Ncl – Nucleolin, Rattus norvegicus [P13383]

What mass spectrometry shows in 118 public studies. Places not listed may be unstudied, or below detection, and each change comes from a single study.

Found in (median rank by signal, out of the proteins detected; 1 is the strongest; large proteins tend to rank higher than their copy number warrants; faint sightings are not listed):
• oligodendrocyte precursor cells  no. 12 of 3400 (1 study)
• R28 cells  no. 17 of 4200 (1 study)
• RCS cells  no. 22 of 3400 (1 study)
• INS-1 832/13 cells  no. 30 of 3200 (1 study)
• heart primordium  no. 54 of 7200 (1 study)
• INS-1 cells  no. 52 of 5000 (1 study)
• primitive heart tube  no. 110 of 7100 (1 study)
• INS-1E cells  no. 110 of 6300 (2 studies, 34 to 190)
• spleen  no. 89 of 2600 (1 study)
• neurointermediate lobe of pituitary  no. 150 of 7400 (2 studies, 120 to 180)
• atrial cardiomyocytes  no. 120 of 4400 (1 study)
• cardiomyocytes  no. 120 of 3500 (4 studies, 100 to 220)
• ependymal cells  no. 76 of 1100 (1 study)
• PC12 cells  no. 140 of 3600 (3 studies, 130 to 150)
• cardiac fibroblasts  no. 160 of 2800 (1 study)
• visual cortex  no. 130 of 1900 (1 study)
• lateral septum  no. 190 of 3800 (1 study)
• thymus  no. 190 of 3800 (1 study)
• astrocytes  no. 150 of 2200 (2 studies, 100 to 200)
• cardiomyocyte-neuron co-culture  no. 160 of 2500 (1 study)
• bone marrow mesenchymal stromal cells  no. 290 of 7300 (1 study)
• skin  no. 95 of 780 (1 study)
• cultured neuronal cells  no. 280 of 6300 (1 study)
• nucleus accumbens  no. 270 of 5900 (2 studies, 210 to 330)
• C6 cells  no. 130 of 1100 (2 studies, 97 to 160)
• medial prefrontal cortex  no. 270 of 4500 (1 study)
• testis  no. 230 of 3000 (4 studies, 160 to 320)
• liver microtissues  no. 130 of 880 (1 study)
• NR8383 cells  no. 370 of 3700 (2 studies, 160 to 590)
• lung  no. 480 of 5100 (3 studies, 270 to 520)
• right atrium  no. 540 of 5700 (1 study)
• left atrium  no. 540 of 5600 (1 study)
• periodontal ligament  no. 100 of 190 (1 study)
• cerebellum molecular layer  no. 530 of 5100 (1 study)
• prostate  no. 460 of 3900 (1 study)
• glomerulus  no. 580 of 6200 (1 study)
• left ventricle  no. 560 of 5400 (1 study)
• kidney  no. 490 of 4000 (6 studies, 340 to 720)
• Sertoli cells  no. 520 of 4400 (1 study)
• heart ventricle  no. 370 of 2100 (1 study)
• tibialis anterior muscle  no. 210 of 640 (1 study)
• trigeminal ganglion  no. 590 of 4800 (1 study)
• medial amygdala  no. 580 of 4500 (1 study)
• bronchoalveolar lavage fluid  no. 290 of 1100 (1 study)
• liver  no. 490 of 3000 (14 studies, middle half 410 to 580)
• cortical neurons  no. 520 of 3300 (2 studies, 180 to 860)
• kidney tubules  no. 700 of 5900 (1 study)
• submandibular gland  no. 650 of 4700 (1 study)
• cerebral cortex  no. 600 of 3900 (1 study)
• retina  no. 220 of 520 (2 studies, 210 to 240)
• cerebellar white matter  no. 710 of 4900 (1 study)
• brain  no. 570 of 3100 (8 studies, middle half 500 to 620)
• heart left ventricle  no. 590 of 3300 (4 studies, 270 to 1100)
• colon  no. 440 of 1800 (1 study)
• hippocampus  no. 690 of 4400 (9 studies, middle half 340 to 870)
• right ventricle  no. 600 of 3200 (2 studies, 570 to 620)
• primary hepatocytes  no. 520 of 2200 (1 study)
• frontal cortex  no. 930 of 5800 (2 studies, 280 to 1600)
• spermatids  no. 800 of 4200 (1 study)
• neocortex  no. 710 of 3300 (1 study)
• spermatocytes  no. 850 of 4300 (1 study)
• skeletal muscle  no. 670 of 2600 (2 studies, 600 to 740)
• spinal cord  no. 1000 of 5500 (4 studies, 510 to 2300)
• biotube graft  no. 640 of 1600 (1 study)
• heart  no. 760 of 2100 (11 studies, middle half 480 to 890)
• NR8383 macrophages  no. 620 of 1300 (1 study)
• plantaris muscle  no. 620 of 1100 (1 study)
• muscle  no. 740 of 1400 (1 study)
• spinal dorsal horn  no. 970 of 1700 (1 study)
• cochlea  no. 1100 of 2000 (1 study)

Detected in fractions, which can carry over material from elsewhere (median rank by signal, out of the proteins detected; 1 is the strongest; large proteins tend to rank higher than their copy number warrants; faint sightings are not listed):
• INS-1E cells, nucleus  no. 100 of 9300 (1 study)
• INS-1E cells, membranes  no. 130 of 9300 (1 study)
• liver, microsomes  no. 120 of 5400 (1 study)
• PC12 cells, culture medium  no. 67 of 1600 (2 studies, 51 to 83)
• cardiomyocytes, membranes and myofilaments  no. 80 of 1500 (1 study)
• L6 myoblasts, membranes  no. 190 of 6200 (1 study)
• neonatal ventricular myocytes, culture medium  no. 82 of 620 (1 study)
• C6 cells, culture medium  no. 95 of 630 (1 study)
• right ventricle, mitochondria  no. 230 of 2500 (1 study)
• NR8383 cells, culture medium  no. 100 of 450 (1 study)
• forebrain, nucleus  no. 140 of 850 (1 study)
• cultured neuronal cells, culture medium  no. 270 of 2900 (1 study)
• NR8383 macrophages, culture medium  no. 120 of 540 (1 study)
• spermatids, manchette  no. 280 of 1700 (1 study)
• hippocampus, synaptoneurosomes  no. 410 of 3800 (1 study)
• cultured neurons, membranes  no. 390 of 2300 (1 study)
• outer renal cortex, depleted of abundant proteins  no. 320 of 1500 (1 study)
• juxtamedullary renal cortex, depleted of abundant proteins  no. 330 of 1500 (1 study)
• frontal cortex, synaptosomes  no. 820 of 6700 (1 study)
• INS-1E cells, cytoplasm  no. 1400 of 6800 (1 study)

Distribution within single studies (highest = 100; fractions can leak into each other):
• spleen 100, testis 58, liver 44, lung 43, down to skeletal muscle 16
• testis 100, lung 61, kidney 57, skeletal muscle 43
• testis 100, liver 57, kidney 50, brain 46
• microvascular fragment spheroids 100, angiotumoroids 64, tumor cell spheroids 37
• fractions of INS-1E cells: nucleus 100, membranes 47, whole 32, cytoplasm 4

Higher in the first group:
• angiotumoroids of primary rat breast tumor cells co-cultured with adipose-derived microvascular fragments in low-attachment culture vs spheroids of primary rat breast tumor cells grown in low-attachment culture | angiotumoroid (tumor cells plus microvascular fragments) vs tumor cell spheroid | 1.6× (n=4)

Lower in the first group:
• angiotumoroids of primary rat breast tumor cells co-cultured with adipose-derived microvascular fragments in low-attachment culture vs spheroids of rat adipose-derived microvascular fragments grown in low-attachment culture | angiotumoroid (tumor cells plus microvascular fragments) vs microvascular fragment spheroid | 1.6× (n=4)
• membrane-enriched fraction of rat L6 myoblast cell line differentiated into myotubes | 3 days of differentiation vs undifferentiated myoblasts | 1.5× (n=3)
• membrane-enriched fraction of rat L6 myoblast cell line differentiated into myotubes | 7-day myotubes vs undifferentiated myoblasts | 1.6× (n=3)
• rat PC12 cells (total cell lysate) | ATG5 knockout vs wild type | 1.5× (n=3)

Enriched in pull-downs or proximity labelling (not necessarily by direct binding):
• RNA-interactome-capture pull-downs from cultured neonatal rat cardiomyocytes | UV crosslinked vs non-crosslinked, phenylephrine-treated cells | 3.5× (n=2)
• RFP-Trap pull-downs from neonatal rat ventricular myocytes | PDE3A1-mCherry pull-down vs mCherry alone | 2.2× (n=3)

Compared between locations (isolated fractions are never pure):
• Rattus norvegicus | C6 glioma cells vs astrocytes | 2× higher (n=11)
• Rattus norvegicus INS-1E cells | cytoplasm vs total lysate | 10× lower (n=3)
• Rattus norvegicus INS-1E cells | nucleus vs total lysate | 2.8× higher (n=3)
• Rattus norvegicus | skeletal muscle vs liver, both fresh frozen | 2.1× lower (n=4)
• Rattus norvegicus | testis vs liver, both fresh frozen | 1.8× higher (n=4)
• Rattus norvegicus | testis vs kidney | 1.8× higher (n=4)
• Rattus norvegicus | testis vs liver | 1.6× higher (n=3)